Beta carbonic anhydrase 1, chloroplastic (BCA1) in Arabidopsis thaliana

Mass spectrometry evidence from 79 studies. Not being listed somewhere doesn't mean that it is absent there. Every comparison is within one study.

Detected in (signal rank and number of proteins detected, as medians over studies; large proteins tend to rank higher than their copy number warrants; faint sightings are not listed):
rosette | rank 8 of 2500 (5 studies, 3 to 14)
shoot | rank 17 of 4100 (6 studies, 3 to 34)
seedling (Arabidopsis thaliana with Actinacidiphila cocklensis) | rank 14 of 2400 (1 study)
seedling | rank 22 of 3800 (19 studies, middle half 15 to 110)
seedling (Arabidopsis thaliana with Actinacidiphila bryophytorum) | rank 18 of 2400 (1 study)
leaf | rank 18 of 2300 (16 studies, middle half 9 to 33)
leaf epidermis | rank 38 of 3700 (1 study)
leaf epidermis (Arabidopsis thaliana with Fusarium graminearum) | rank 40 of 3600 (1 study)
whole plant | rank 54 of 4600 (5 studies, 21 to 320)
mature pollen | rank 310 of 3700 (1 study)
phyllosphere (Methylobacterium extorquens with Arabidopsis thaliana) | rank 880 of 2200 (1 study)
root | rank 1600 of 5700 (4 studies, 320 to 4900)
dry seed | rank 1400 of 2800 (1 study)
seed | rank 2700 of 7800 (1 study)

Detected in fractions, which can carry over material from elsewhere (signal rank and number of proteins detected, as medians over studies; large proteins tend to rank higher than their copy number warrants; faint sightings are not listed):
leaf, Golgi apparatus | rank 4 of 730 (1 study)
leaf, ammonium sulfate fraction | rank 21 of 1300 (1 study)
leaf, cell wall | rank 36 of 2300 (1 study)
chloroplasts | rank 66 of 2000 (2 studies, 19 to 110)
hypocotyl, membranes | rank 46 of 910 (1 study)
leaf nuclei, nuclear extract | rank 65 of 1600 (1 study)
leaf, membranes | rank 90 of 2000 (2 studies, 27 to 150)
leaf, apoplastic fluid | rank 74 of 1300 (1 study)
leaf, chloroplasts | rank 76 of 1400 (1 study)
leaf, endogenous peptides | rank 31 of 180 (1 study)
leaf apoplast, apoplastic fluid | rank 95 of 1400 (2 studies, 86 to 100)
shoot, thylakoids | rank 200 of 2600 (1 study)
leaf, thylakoid membranes | rank 160 of 1100 (3 studies, 130 to 180)
leaf apoplast, apoplastic fluid (Arabidopsis thaliana with Albugo laibachii) | rank 240 of 2000 (1 study)
thylakoid, stroma lamellae | rank 110 of 410 (1 study)
rosette, apoplast | rank 160 of 820 (1 study)
inflorescence, nuclei-enriched extract | rank 390 of 3200 (1 study)
cotyledon, soluble fraction | rank 320 of 1800 (1 study)
leaf apoplast, apoplastic fluid (Arabidopsis thaliana with Albugo candida) | rank 370 of 2000 (1 study)

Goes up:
YFP-AFP2 overexpression vs dwa1 dwa2 double mutant, both in dwa1 dwa2 background, in dry seeds of Arabidopsis thaliana: 63-fold (n=3)
gun1-101 clpc1 double mutant (20 days) vs wild type (11 days), in seedlings of Arabidopsis thaliana Col-0: 3.2-fold (n=3)
12 h white light vs 0 h (etiolated), in whole seedlings of Arabidopsis thaliana Col-0 grown 3 days in the dark: 2.3-fold (n=3)
24 h white light vs 0 h (etiolated), in whole seedlings of Arabidopsis thaliana Col-0 grown 3 days in the dark: 12-fold (n=3)
48 h white light vs 0 h (etiolated), in whole seedlings of Arabidopsis thaliana Col-0 grown 3 days in the dark: 22-fold (n=3)
72 h white light vs 0 h (etiolated), in whole seedlings of Arabidopsis thaliana Col-0 grown 3 days in the dark: 30-fold (n=3)
96 h white light vs 0 h (etiolated), in whole seedlings of Arabidopsis thaliana Col-0 grown 3 days in the dark: 33-fold (n=3)

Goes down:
dwa1 dwa2 double mutant vs Col-0 wild type, in dry seeds of Arabidopsis thaliana: 11-fold (n=3)
combined high light and chilling stress (72 h) vs control conditions, in Col-0, in rosette leaves of Arabidopsis thaliana Col-0 plants: 1.7-fold (n=3)
pNHP2 line vs wild type, in leaves of 28-day-old Arabidopsis thaliana plants: 1.6-fold (n=3)
bpg2 mutant with heterozygous uS10c deletion vs wild type, in 3-day-old Arabidopsis thaliana seedlings: 3.1-fold (n=3)
150 mM NaCl for 2 days vs untreated, in Col-0, in seedlings of Arabidopsis thaliana Col-0: 2.6-fold (n=3)
150 mM NaCl for 2 days vs untreated, in bes1-D, in seedlings of Arabidopsis thaliana bes1-D mutant: 2.4-fold (n=3)
lincomycin vs untreated, in Col-0, in 6-day-old Arabidopsis thaliana Col-0 seedlings: 2100-fold (n=3)
lincomycin vs untreated, in gun1-102 mutant, in 6-day-old Arabidopsis thaliana gun1-102 mutant seedlings: 2300-fold (n=3)
var1-1 mutant vs wild type, under cold stress at 12 °C, in whole Arabidopsis thaliana plants: 15-fold (n=3)
proUBQ10::sfGFP-MfnG (OMY-producing) vs wild type, in shoots of 14-day-old Arabidopsis thaliana seedlings grown on MS Gelzan plates: 1.8-fold (n=3)
nitrogen starvation vs control with nitrogen, in Arabidopsis thaliana Col-0 plants: 1.7-fold (n=4)
nitrogen starvation vs control with nitrogen, in atg5 knockout, in Arabidopsis thaliana plants: 1.8-fold (n=4)

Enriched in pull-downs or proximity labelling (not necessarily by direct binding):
YFP-PAD4 pull-down vs YFP alone, in GFP-trap pull-downs from rosette leaves of Arabidopsis thaliana 6 h after Pf0-1 avrRps4 infiltration: 2.1-fold (n=4)
TurboID-ROP6 pull-down vs TurboID-YFP alone, both mock-treated, in streptavidin pull-downs from 7-day-old Arabidopsis thaliana seedlings expressing TurboID-Venus-ROP6 vs streptavidin pull-downs from 7-day-old Arabidopsis thaliana seedlings expressing TurboID-YFP: 80-fold (n=3)

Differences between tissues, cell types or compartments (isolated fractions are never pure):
purified trichomes vs trichome-depleted leaf, in Arabidopsis thaliana: 7.4-fold lower (n=4)

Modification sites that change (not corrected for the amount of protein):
K310 ubiquitination (K-ε-GG) (P27140): dexamethasone (10 µM, 6 h, VND7 induction) vs mock, in VND7-VP16-GR line, in 10-day-old Arabidopsis thaliana seedlings: 1.7-fold lower (n=4)